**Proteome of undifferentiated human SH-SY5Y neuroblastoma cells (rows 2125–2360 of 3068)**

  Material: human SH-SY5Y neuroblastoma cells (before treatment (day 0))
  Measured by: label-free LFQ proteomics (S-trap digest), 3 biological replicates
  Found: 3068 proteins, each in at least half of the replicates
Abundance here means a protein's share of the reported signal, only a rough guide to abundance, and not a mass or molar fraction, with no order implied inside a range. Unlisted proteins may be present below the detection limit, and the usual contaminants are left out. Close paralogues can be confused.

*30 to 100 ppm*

| Symbol | Name |
| --- | --- |
| AAAS | Aladin |
| AAMP | Angio-associated migratory cell protein |
| AARSD1 | Alanyl-tRNA editing protein Aarsd1 |
| ABAT | 4-aminobutyrate aminotransferase, mitochondrial |
| ABCB1 | ATP-dependent translocase ABCB1 |
| ABI1 | Abl interactor 1 |
| ACAD9 | Complex I assembly factor ACAD9, mitochondrial |
| ACSL3 | Fatty acid CoA ligase Acsl3 |
| AFG2A | ATPase family gene 2 protein homolog A |
| AGFG1 | Arf-GAP domain and FG repeat-containing protein 1 |
| AGO2 | Protein argonaute-2 |
| AHCTF1 | Protein ELYS |
| ALDH3A2/ALDH3B2/ALDH3A1/… | Aldehyde dehydrogenase family 3 member A2 |
| ALDH4A1 | Delta-1-pyrroline-5-carboxylate dehydrogenase, mitochondrial |
| ANKFY1 | Rabankyrin-5 |
| ANXA11 | Annexin A11 |
| AP2A1 | AP-2 complex subunit alpha-1 |
| APOOL | MICOS complex subunit MIC27 |
| ARFIP1 | Arfaptin-1 |
| ARHGAP17/ARHGAP44 | Rho GTPase-activating protein 17 |
| ARL6 | ADP-ribosylation factor-like protein 6 |
| ARMC6 | Armadillo repeat-containing protein 6 |
| ATAD2 | ATPase family AAA domain-containing protein 2 |
| ATP1A1/ATP4A | Sodium/potassium-transporting ATPase subunit alpha-1 |
| BCAT1 | Branched-chain-amino-acid aminotransferase, cytosolic |
| BCS1L | Mitochondrial chaperone BCS1 |
| BOP1 | Ribosome biogenesis protein BOP1 |
| C11orf54 | Ester hydrolase C11orf54 |
| C8orf82 | UPF0598 protein C8orf82 |
| CCAR1 | Cell division cycle and apoptosis regulator protein 1 |
| CCDC6 | Coiled-coil domain-containing protein 6 |
| CCDC97 | Coiled-coil domain-containing protein 97 |
| CDS2 | Phosphatidate cytidylyltransferase 2 |
| CISD1 | CDGSH iron-sulfur domain-containing protein 1 |
| CLASP2 | CLIP-associating protein 2 |
| CLPB | Mitochondrial disaggregase |
| CLUH/PCDHAC2 | Clustered mitochondria protein homolog |
| CNOT9 | CCR4-NOT transcription complex subunit 9 |
| COLGALT1 | Procollagen galactosyltransferase 1 |
| COQ9 | Ubiquinone biosynthesis protein COQ9, mitochondrial |
| CORO1A | Coronin-1A |
| CORO7 | Coronin-7 |
| CPD | Carboxypeptidase D |
| CPPED1 | Serine/threonine-protein phosphatase CPPED1 |
| CPT2 | Carnitine O-palmitoyltransferase 2, mitochondrial |
| CRACD | Capping protein-inhibiting regulator of actin dynamics |
| CSK/MATK | Tyrosine-protein kinase CSK |
| CSTF3 | Cleavage stimulation factor subunit 3 |
| CTDSPL2 | CTD small phosphatase-like protein 2 |
| CTPS2 | CTP synthase 2 |
| CUL2 | Cullin-2 |
| DDX41 | Probable ATP-dependent RNA helicase DDX41 |
| DERA | Deoxyribose-phosphate aldolase |
| DHX37 | Probable ATP-dependent RNA helicase DHX37 |
| DIMT1 | Dimethyladenosine transferase |
| DLG1/DLG4 | Disks large homolog 1 |
| DNAJC11 | DnaJ homolog subfamily C member 11 |
| DNTTIP2 | Deoxynucleotidyltransferase terminal-interacting protein 2 |
| DPY19L1 | Protein C-mannosyl-transferase DPY19L1 |
| DRAP1 | Dr1-associated corepressor |
| EBNA1BP2 | Probable rRNA-processing protein EBP2 |
| EDC3 | Enhancer of mRNA-decapping protein 3 |
| EEFSEC | Selenocysteine-specific elongation factor |
| EIF2B5 | Translation initiation factor eIF2B subunit epsilon |
| EIF4E2 | Eukaryotic translation initiation factor 4E type 2 |
| EMC7 | Endoplasmic reticulum membrane protein complex subunit 7 |
| ERI3 | ERI1 exoribonuclease 3 |
| EXOC1 | Exocyst complex component 1 |
| EXOSC5 | Exosome complex component RRP46 |
| EXOSC7 | Exosome complex component RRP42 |
| EXOSC9 | Exosome complex component RRP45 |
| FAF1 | FAS-associated factor 1 |
| FKBP5 | Peptidyl-prolyl cis-trans isomerase FKBP5 |
| FLII | Protein flightless-1 homolog |
| FNBP1L | Formin-binding protein 1-like |
| FRG1 | Protein FRG1 |
| GABPA | GA-binding protein alpha chain |
| GAPVD1 | GTPase-activating protein and VPS9 domain-containing protein 1 |
| GCDH | Glutaryl-CoA dehydrogenase, mitochondrial |
| GCSH | Glycine cleavage system H protein, mitochondrial |
| GEMIN6 | Gem-associated protein 6 |
| GIGYF2 | GRB10-interacting GYF protein 2 |
| GLCCI1 | Glucocorticoid-induced transcript 1 protein |
| GMPPB | Mannose-1-phosphate guanylyltransferase catalytic subunit beta |
| GNAI1 | Guanine nucleotide-binding protein G(i) subunit alpha-1 |
| GSE1 | Genetic suppressor element 1 |
| HARS2 | Histidine--tRNA ligase, mitochondrial |
| HBS1L | HBS1-like protein |
| HELLS | Lymphoid-specific helicase |
| HIBADH | 3-hydroxyisobutyrate dehydrogenase, mitochondrial |
| HIP1 | Huntingtin-interacting protein 1 |
| HSPA13 | Heat shock 70 kDa protein 13 |
| HSPA14 | Heat shock 70 kDa protein 14 |
| IDE | Insulin-degrading enzyme |
| IDI1 | Isopentenyl-diphosphate Delta-isomerase 1 |
| IGF2R | Cation-independent mannose-6-phosphate receptor |
| IMP3 | U3 small nucleolar ribonucleoprotein protein IMP3 |
| INTS3 | Integrator complex subunit 3 |
| IRF2BP1 | Interferon regulatory factor 2-binding protein 1 |
| IST1 | IST1 homolog |
| ISY1 | Pre-mRNA-splicing factor ISY1 homolog |
| IWS1 | Protein IWS1 homolog |
| KDM3B/KDM3A | Lysine-specific demethylase 3B |
| KIF1A | Kinesin-like protein KIF1A |
| KPNA1 | Importin subunit alpha-5 |
| LANCL2 | LanC-like protein 2 |
| LARP7 | La-related protein 7 |
| LSAMP | Limbic system-associated membrane protein |
| MBD3/MBD2 | Methyl-CpG-binding domain protein 3 |
| MDC1 | Mediator of DNA damage checkpoint protein 1 |
| METTL3 | N(6)-adenosine-methyltransferase catalytic subunit METTL3 |
| MEX3A | RNA-binding protein MEX3A |
| MIA3 | Transport and Golgi organization protein 1 homolog |
| MICAL1 | [F-actin]-monooxygenase MICAL1 |
| MLH1 | DNA mismatch repair protein Mlh1 |
| MRPL22 | Large ribosomal subunit protein uL22m |
| MRPL40 | Large ribosomal subunit protein mL40 |
| MRPL41 | Large ribosomal subunit protein mL41 |
| MRPL44 | Large ribosomal subunit protein mL44 |
| MRPL46 | Large ribosomal subunit protein mL46 |
| MRPL48 | Large ribosomal subunit protein mL48 |
| MRPL50 | Large ribosomal subunit protein mL50 |
| MRPL9 | Large ribosomal subunit protein bL9m |
| MRPS18B | Small ribosomal subunit protein mS40 |
| MRPS22 | Small ribosomal subunit protein mS22 |
| MRPS27 | Small ribosomal subunit protein mS27 |
| MRPS31 | Small ribosomal subunit protein mS31 |
| MRPS33 | Small ribosomal subunit protein mS33 |
| MRPS5 | Small ribosomal subunit protein uS5m |
| MSI1 | RNA-binding protein Musashi homolog 1 |
| MTHFD1L | Monofunctional C1-tetrahydrofolate synthase, mitochondrial |
| NAA25 | N-alpha-acetyltransferase 25, NatB auxiliary subunit |
| NCOA5 | Nuclear receptor coactivator 5 |
| NDUFA6 | NADH dehydrogenase [ubiquinone] 1 alpha subcomplex subunit 6 |
| NDUFAF4 | NADH dehydrogenase [ubiquinone] 1 alpha subcomplex assembly factor 4 |
| NDUFB5 | NADH dehydrogenase [ubiquinone] 1 beta subcomplex subunit 5, mitochondrial |
| NDUFS5 | NADH dehydrogenase [ubiquinone] iron-sulfur protein 5 |
| NDUFS8 | NADH dehydrogenase [ubiquinone] iron-sulfur protein 8, mitochondrial |
| NEK9/MACROH2A2 | Serine/threonine-protein kinase Nek9 |
| NFIB | Nuclear factor 1 B-type |
| NIT2 | Omega-amidase NIT2 |
| NOL10 | Nucleolar protein 10 |
| NOSIP | Nitric oxide synthase-interacting protein |
| NUDT19 | Acyl-coenzyme A diphosphatase NUDT19 |
| NUP35 | Nucleoporin NUP35 |
| NUP43 | Nucleoporin Nup43 |
| OCRL | Inositol polyphosphate 5-phosphatase OCRL |
| ORC3 | Origin recognition complex subunit 3 |
| OTUD6B | Deubiquitinase OTUD6B |
| P4HA1 | Prolyl 4-hydroxylase subunit alpha-1 |
| PAPOLA/PAPOLB | Poly(A) polymerase alpha |
| PBRM1 | Protein polybromo-1 |
| PCYOX1L | Prenylcysteine oxidase 1-like |
| PDCD10 | Programmed cell death protein 10 |
| PDCD4 | Programmed cell death protein 4 |
| PDE12 | 2',5'-phosphodiesterase 12 |
| PI4K2A | Phosphatidylinositol 4-kinase type 2-alpha |
| PICALM | Phosphatidylinositol-binding clathrin assembly protein |
| PIGS | GPI-anchor transamidase component PIGS |
| PIGT | GPI-anchor transamidase component PIGT |
| PIH1D1 | PIH1 domain-containing protein 1 |
| PITPNA | Phosphatidylinositol transfer protein alpha isoform |
| PLIN2 | Perilipin-2 |
| PLOD3 | Multifunctional procollagen lysine hydroxylase and glycosyltransferase LH3 |
| PMM2/PMM1 | Phosphomannomutase 2 |
| PNKP | Bifunctional polynucleotide phosphatase/kinase |
| POM121C/POM121/POM121B/… | Nuclear envelope pore membrane protein POM 121C |
| PPP6R3 | Serine/threonine-protein phosphatase 6 regulatory subunit 3 |
| PREPL | Prolyl endopeptidase-like |
| PRIM1 | DNA primase small subunit |
| PRKACA | cAMP-dependent protein kinase catalytic subunit alpha |
| PRPF38A | Pre-mRNA-splicing factor 38A |
| PRPSAP1 | Phosphoribosyl pyrophosphate synthase-associated protein 1 |
| PTGES2 | Prostaglandin E synthase 2 |
| PTK7 | Inactive tyrosine-protein kinase 7 |
| PWP1 | Periodic tryptophan protein 1 homolog |
| RAB3A | Ras-related protein Rab-3A |
| RAB3GAP2 | Rab3 GTPase-activating protein non-catalytic subunit |
| RAB4A | Ras-related protein Rab-4A |
| RABL6 | Rab-like protein 6 |
| RAD23A | UV excision repair protein RAD23 homolog A |
| RBM10 | RNA-binding protein 10 |
| RBM12B | RNA-binding protein 12B |
| RBM17 | Splicing factor 45 |
| RCL1 | RNA 3'-terminal phosphate cyclase-like protein |
| RETREG3 | Reticulophagy regulator 3 |
| RIC8A | Chaperone Ric-8A |
| RNASEH2C | Ribonuclease H2 subunit C |
| RNF214 | RING finger protein 214 |
| RPP30 | Ribonuclease P protein subunit p30 |
| RPS6KA1 | Ribosomal protein S6 kinase alpha-1 |
| RRP15 | RRP15-like protein |
| RRS1 | Ribosome biogenesis regulatory protein homolog |
| SAP130 | Histone deacetylase complex subunit SAP130 |
| SCAF8 | SR-related and CTD-associated factor 8 |
| SEPTIN8 | Septin-8 |
| SEZ6L2 | Seizure 6-like protein 2 |
| SH3BGRL | Adapter SH3BGRL |
| SKIC2 | Superkiller complex protein 2 |
| SMAD4 | Mothers against decapentaplegic homolog 4 |
| SMARCA1 | SWI/SNF-related matrix-associated actin-dependent regulator of chromatin subfamily A member 1 |
| SRR | Serine racemase |
| SRRM1 | Serine/arginine repetitive matrix protein 1 |
| SSR1 | Translocon-associated protein subunit alpha |
| STAMBP | STAM-binding protein |
| STAU2 | Double-stranded RNA-binding protein Staufen homolog 2 |
| STRBP | Spermatid perinuclear RNA-binding protein |
| STRIP1/STRIP2 | Striatin-interacting protein 1 |
| TFAP2B/TFAP2A/TFAP2E/… | Transcription factor AP-2-beta |
| TFB1M | Dimethyladenosine transferase 1, mitochondrial |
| THOC2 | THO complex subunit 2 |
| THOC6 | THO complex subunit 6 |
| TIMM17B | Mitochondrial import inner membrane translocase subunit Tim17-B |
| TJP2 | Tight junction protein 2 |
| TM9SF3 | Transmembrane 9 superfamily member 3 |
| TMA16 | Translation machinery-associated protein 16 |
| TPX2 | Targeting protein for Xklp2 |
| TRIM25 | E3 ubiquitin/ISG15 ligase TRIM25 |
| TRNT1 | CCA tRNA nucleotidyltransferase 1, mitochondrial |
| TSG101 | Tumor susceptibility gene 101 protein |
| TUBGCP2 | Gamma-tubulin complex component 2 |
| TUBGCP3 | Gamma-tubulin complex component 3 |
| UCK2/UCK1 | Uridine-cytidine kinase 2 |
| UTP15 | U3 small nucleolar RNA-associated protein 15 homolog |
| VAC14 | Protein VAC14 homolog |
| VPS28 | Vacuolar protein sorting-associated protein 28 homolog |
| VPS45 | Vacuolar protein sorting-associated protein 45 |
| WASL | Actin nucleation-promoting factor WASL |
| WDHD1 | WD repeat and HMG-box DNA-binding protein 1 |
| WDR46 | WD repeat-containing protein 46 |
| WIPI2 | WD repeat domain phosphoinositide-interacting protein 2 |
| ZC3H11A/ZC3H11B | Zinc finger CCCH domain-containing protein 11A |
| ZC3H18 | Zinc finger CCCH domain-containing protein 18 |
| ZMPSTE24 | CAAX prenyl protease 1 homolog |
| ZMYM2 | Zinc finger MYM-type protein 2 |
| ZW10 | Centromere/kinetochore protein zw10 homolog |